## At3g11930, UspA domain-containing protein in Arabidopsis thaliana

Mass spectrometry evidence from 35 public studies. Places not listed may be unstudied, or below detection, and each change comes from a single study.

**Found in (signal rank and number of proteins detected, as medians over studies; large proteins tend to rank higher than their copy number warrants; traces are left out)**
* dry seed: no. 340 of 2800 (1 study)
* seed: no. 300 of 1400 (3 studies, 160 to 330)
* seedling (Arabidopsis thaliana with Actinacidiphila bryophytorum): no. 700 of 2400 (1 study)
* seedling: no. 970 of 3800 (11 studies, middle half 730 to 1300)
* seedling (Arabidopsis thaliana with Actinacidiphila cocklensis): no. 800 of 2400 (1 study)
* leaf: no. 850 of 2600 (11 studies, middle half 660 to 1200)
* whole plant: no. 1300 of 4600 (5 studies, 900 to 1900)
* root: no. 2300 of 5700 (2 studies, 2200 to 2500)
* shoot: no. 2400 of 5000 (2 studies, 1700 to 3000)

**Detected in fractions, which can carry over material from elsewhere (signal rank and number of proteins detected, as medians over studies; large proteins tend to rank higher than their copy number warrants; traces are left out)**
* seed, polysomes: no. 220 of 5300 (1 study)
* seed, monosomes: no. 340 of 6300 (1 study)

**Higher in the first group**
* rosette leaves of hydroponically grown Arabidopsis thaliana Col-0 plants | simultaneous copper and iron deficiency vs control | 1.6× (n=4)
* seeds of Arabidopsis thaliana accession Cvi-0 vs seeds of Arabidopsis thaliana accession Col-0 | Cvi-0 vs Col-0, imbibed seeds, monosomal fraction | 1.9× (n=3)
* seeds of Arabidopsis thaliana accession Cvi-0 vs seeds of Arabidopsis thaliana accession Col-0 | Cvi-0 vs Col-0, imbibed seeds, polysomal fraction | 2.3× (n=3)
* Arabidopsis thaliana plants | carbon starvation vs control with carbon, in atg5 knockout | 1.8× (n=4)
* Arabidopsis thaliana plants | carbon starvation vs control with carbon, in atg7 knockout | 2.1× (n=4)
* Arabidopsis thaliana plants | carbon starvation vs control with carbon, in atg8 nine-gene mutant | 2.7× (n=4)

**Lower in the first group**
* seeds of Arabidopsis thaliana Col-0 | 48 h vs 26 h after imbibition | 1.9× (n=3)
* seeds of Arabidopsis thaliana Col-0 | 72 h vs 48 h after imbibition | 1.7× (n=3)
* shoots of 14-day-old Arabidopsis thaliana seedlings grown on MS Gelzan plates | proUBQ10::sfGFP-MfnG (OMY-producing) vs wild type | 1.6× (n=3)
* Arabidopsis thaliana Col-0 plants | nitrogen starvation vs control with nitrogen | 2.5× (n=4)
* Arabidopsis thaliana plants | nitrogen starvation vs control with nitrogen, in atg7 knockout | 1.6× (n=4)
* Arabidopsis thaliana plants | nitrogen starvation vs control with nitrogen, in atg8 nine-gene mutant | 1.6× (n=4)

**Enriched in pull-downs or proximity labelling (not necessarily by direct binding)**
* anti-GFP pull-downs from Arabidopsis thaliana seedlings | GFP-FREE1 pull-down vs GFP alone | quantified only in GFP-FREE1 (n=3)